## Candida albicans HET1 (Het1p)

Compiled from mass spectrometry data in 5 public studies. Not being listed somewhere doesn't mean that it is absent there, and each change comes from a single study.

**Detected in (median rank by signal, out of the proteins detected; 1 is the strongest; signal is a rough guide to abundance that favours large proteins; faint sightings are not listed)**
cultured cells [#310 of 3600 (3 studies, 240 to 380)]
bone marrow-derived macrophages (Mus musculus with Candida albicans) [#1100 of 9300 (1 study)]

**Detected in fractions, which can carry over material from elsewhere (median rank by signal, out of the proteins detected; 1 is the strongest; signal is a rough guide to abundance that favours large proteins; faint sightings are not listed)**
cultured cells, mitochondria [#330 of 2000 (1 study)]